Title: PF3D7_1455500 AP-1 complex subunit gamma, putative in Plasmodium falciparum [Q8IKS3]

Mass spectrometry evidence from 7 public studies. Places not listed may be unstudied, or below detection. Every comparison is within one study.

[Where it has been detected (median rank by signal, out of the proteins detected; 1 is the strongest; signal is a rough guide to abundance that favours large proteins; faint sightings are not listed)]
cultured cells [no. 850 of 3800 (2 studies, 810 to 900)]
gametocytes [no. 1300 of 4300 (1 study)]
stage V gametocytes [no. 1000 of 2300 (1 study)]
asexual blood stage (Plasmodium falciparum with Homo sapiens) [no. 1800 of 5900 (1 study)]
cultured cells (Plasmodium falciparum with Homo sapiens) [no. 1400 of 2500 (1 study)]

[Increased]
DPL deletion vs wild type, day 9 — Plasmodium falciparum IGP2 gametocytes in cultured human red blood cells — 1.6-fold (n=4)

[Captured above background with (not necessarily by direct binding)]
rapalog vs no rapalog (C-terminal miniTurbo) — streptavidin pull-downs from asynchronous blood-stage Plasmodium falciparum parasites with endogenously tagged AP1 mu subunit and C-terminally fused miniTurbo — 16-fold (n=2)
rapalog vs no rapalog (N-terminal miniTurbo) — streptavidin pull-downs from asynchronous blood-stage Plasmodium falciparum parasites with endogenously tagged AP1 mu subunit and N-terminally fused miniTurbo — 22-fold (n=2)
rapalog vs no rapalog (N-terminal miniTurbo) — streptavidin pull-downs from asynchronous blood-stage Plasmodium falciparum parasites with endogenously tagged AP4 mu subunit and N-terminally fused miniTurbo — 2.4-fold (n=2)
PfSAMS-GFP-BirA pull-down vs wild-type NF54 control pull-down — streptavidin pull-downs from schizont-stage Plasmodium falciparum NF54 parasites cultured in human erythrocytes — quantified only in PfSAMS BioID (n=3)